Title: GOLPH3, Golgi phosphoprotein 3, Bos taurus [Q1RMW9]

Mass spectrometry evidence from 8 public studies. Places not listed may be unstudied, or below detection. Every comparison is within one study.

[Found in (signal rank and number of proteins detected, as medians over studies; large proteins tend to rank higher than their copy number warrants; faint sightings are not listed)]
- submandibular gland; #540 of 3100 (1 study)
- cumulus cells; #1000 of 2100 (1 study)
- embryo; #980 of 1700 (1 study)
- kidney; #2200 of 5200 (1 study)
- granulosa cells; #2100 of 4100 (1 study)
- testis; #2500 of 4400 (1 study)
- MDBK cells; #2100 of 3100 (1 study)
- MDBK cells (Bos taurus with Caprine alphaherpesvirus 1); #2100 of 3100 (1 study)
- anterior pituitary; #2500 of 3800 (1 study)